**cdo-1 Cysteine dioxygenase 1, Caenorhabditis elegans**

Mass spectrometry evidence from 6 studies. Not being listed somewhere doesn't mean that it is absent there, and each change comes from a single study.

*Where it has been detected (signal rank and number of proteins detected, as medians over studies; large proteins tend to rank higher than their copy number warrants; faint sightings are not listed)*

whole body; #2500 of 5300 (2 studies, 1800 to 3100)
whole organism; #2700 of 5100 (2 studies, 2500 to 3000)
whole animal; #3000 of 5500 (2 studies, 2400 to 3700)
L4 larva; #3800 of 6000 (1 study)